Small molecules identified in Bacillus strain 6639 grown on solid medium

A Bacillus isolate, strain 6639, was grown on a solid agar medium at two incubation temperatures, 30 °C and 37 °C. Its metabolites were extracted and analysed by liquid chromatography with tandem mass spectrometry, and compounds were named by matching fragment spectra to public spectral libraries. This page pools both temperatures.

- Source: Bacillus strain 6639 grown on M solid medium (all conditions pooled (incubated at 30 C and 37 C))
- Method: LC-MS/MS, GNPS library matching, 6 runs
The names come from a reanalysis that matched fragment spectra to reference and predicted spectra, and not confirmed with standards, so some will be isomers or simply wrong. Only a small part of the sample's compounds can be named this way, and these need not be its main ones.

name,runs seen in
Cyclo(Trp-Pro),6/6
Arginine hexanoyl conjugate,3/6
Pantothenic acid,3/6
Phe-C4:0,3/6
Asp-Phe,2/6

The most consistently detected compound is cyclo(Trp-Pro), a tryptophan-containing cyclic dipeptide of the diketopiperazine class that many bacteria make. Short-chain N-acyl amino acids, such as a hexanoyl arginine and a butanoyl phenylalanine, also appear. Pantothenic acid (vitamin B5) and the dipeptide Asp-Phe may come partly from the growth medium rather than from the bacterium.